**AKR1C4, Aldo-keto reductase family 1 member C4 in Homo sapiens**

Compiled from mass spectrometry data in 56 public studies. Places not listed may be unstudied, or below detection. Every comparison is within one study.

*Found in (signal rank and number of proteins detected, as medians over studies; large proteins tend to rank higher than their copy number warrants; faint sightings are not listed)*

liver perfusate — no. 25 of 170 (1 study)
primary hepatocytes — no. 150 of 4900 (3 studies, 140 to 160)
liver — no. 230 of 4700 (21 studies, middle half 160 to 530)
hepatocytes — no. 240 of 3500 (7 studies, 160 to 450)
urinary bladder — no. 170 of 1600 (1 study)
bile — no. 230 of 2000 (2 studies, 200 to 250)
hepatocyte spheroids — no. 340 of 3200 (3 studies, 280 to 460)
Huh1 cells — no. 840 of 5900 (2 studies, 43 to 1600)
pheochromocytoma cells — no. 820 of 3600 (1 study)
liver spheroids — no. 860 of 3700 (2 studies, 820 to 910)
anus — no. 1100 of 2600 (1 study)
adrenal gland — no. 1300 of 3600 (1 study)
metastatic pancreatic ductal adenocarcinoma tumor — no. 2000 of 7000 (1 study)
appendix — no. 1100 of 2000 (1 study)
testis — no. 1100 of 2000 (1 study)
medulla oblongata — no. 1400 of 2900 (1 study)
liver metastasis — no. 2400 of 7000 (1 study)
HepaRG cells — no. 1600 of 2400 (1 study)
endometrium — no. 2100 of 4000 (1 study)
VL-17A cells — no. 2800 of 6100 (1 study)
HepG2 cells — no. 3200 of 7700 (3 studies, 3000 to 5200)
SeAx cells — no. 2400 of 3500 (1 study)
brain — no. 2700 of 3800 (1 study)
bile duct — no. 3100 of 4600 (1 study)
pancreatic neuroendocrine neoplasm — no. 4600 of 7000 (1 study)
mammary xenograft tumor (Homo sapiens with Mus musculus) — no. 5500 of 8100 (1 study)
SW1463 cells — no. 5700 of 8600 (1 study)

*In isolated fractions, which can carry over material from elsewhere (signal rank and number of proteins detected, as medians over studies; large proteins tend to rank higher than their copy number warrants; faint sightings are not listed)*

liver, RIPA-insoluble fraction — no. 110 of 1600 (1 study)
liver, RIPA-soluble fraction — no. 150 of 2200 (1 study)
liver, S9 fraction — no. 110 of 850 (1 study)
primary hepatocytes, culture medium — no. 210 of 870 (1 study)
liver, low-speed pellet — no. 450 of 3600 (1 study)
liver, microsomes — no. 810 of 3800 (1 study)

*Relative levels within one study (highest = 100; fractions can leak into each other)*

hepatocytes 100, Kupffer cells 2

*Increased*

term vs second trimester gestation [extracellular vesicles isolated from human amniotic fluid]: 5.8-fold (n=6)
Inflachromene (5 days) vs untreated [proliferative early-passage human IMR90 lung fibroblasts]: quantified only in Inflachromene (n=3)
apical-out suspension culture vs Matrigel culture, both in differentiation medium for 6 days [human jejunal enteroids derived from adult stem cells]: 4.6-fold (n=4)
hepatocellular carcinoma vs intrahepatic cholangiocarcinoma on normal liver [fresh-frozen tumour tissue from patients with liver or bile duct cancers]: 27-fold (n=6)
Sertoli cell only syndrome vs obstructive azoospermia with normal spermatogenesis [formalin-fixed paraffin-embedded testis biopsies from men with azoospermia]: 1.6-fold (n=9)

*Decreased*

two weeks vs one week in culture, untreated [3D spheroids of primary human hepatocytes]: 1.9-fold (n=3)
iPSC 201B7 vs parental dermal fibroblasts [human induced pluripotent stem cells 201B7 vs human dermal fibroblasts HDF1388 in culture]: quantified only in Fibroblasts (n=3)
hepatocellular carcinoma tumor vs adjacent non-tumor tissue [liver tissue from patients with hepatocellular carcinoma]: 4.1-fold (n=124)
hepatocellular carcinoma tumor vs matched adjacent non-tumor tissue [liver tissue of hepatocellular carcinoma patients]: 6.3-fold (n=8)
lymphocyte-rich hepatocellular carcinoma vs adjacent normal tissue [formalin-fixed paraffin-embedded liver tissue from patients with hepatocellular carcinoma]: 3.1-fold (n=13)
hepatocellular carcinoma tumor vs adjacent non-tumorous liver [immune cell-depleted cell pellets (tumor, hepatocyte and stromal cells) from liver tissue of patients with hepatocellular carcinoma]: 2.4-fold (n=29)
severe alcohol-related hepatitis vs healthy liver [RIPA-soluble protein fraction of human liver tissue]: 3.7-fold (n=11)
severe alcohol-related hepatitis vs alcohol-related cirrhosis [RIPA-soluble protein fraction of human liver tissue]: 2.3-fold (n=12)

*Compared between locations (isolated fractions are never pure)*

hepatic stellate cells vs hepatocytes [Homo sapiens]: quantified only in Hepatocytes (n=3)
liver sinusoidal endothelial cells vs hepatocytes [Homo sapiens]: quantified only in Hepatocytes (n=3)